# Trypanosoma cruzi Tc00.1047053510105.210 – Mitochondrial ATP-dependent zinc metallopeptidase, putative

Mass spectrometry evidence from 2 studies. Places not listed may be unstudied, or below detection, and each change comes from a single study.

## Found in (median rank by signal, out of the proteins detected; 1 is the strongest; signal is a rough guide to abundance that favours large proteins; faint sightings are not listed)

cultured cells	#760 of 3200 (1 study)
amastigotes	#2000 of 4700 (1 study)
cultured cells (Trypanosoma cruzi with Rattus norvegicus)	#1900 of 3100 (1 study)
epimastigotes	#3900 of 7500 (1 study)

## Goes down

metacyclic trypomastigotes vs epimastigotes [Trypanosoma cruzi Sylvio X10 metacyclic trypomastigotes purified from culture vs Trypanosoma cruzi Sylvio X10 epimastigotes from axenic culture]: 2.8x (n=4)
amastigotes vs epimastigotes [Trypanosoma cruzi Sylvio X10 amastigotes purified from infected H9-C2 cardiomyocyte cultures vs Trypanosoma cruzi Sylvio X10 epimastigotes from axenic culture]: 3.9x (n=4)
cell-derived trypomastigotes vs epimastigotes [Trypanosoma cruzi Sylvio X10 cell culture-derived trypomastigotes from infected H9-C2 cardiomyocyte cultures vs Trypanosoma cruzi Sylvio X10 epimastigotes from axenic culture]: 1.7x (n=4)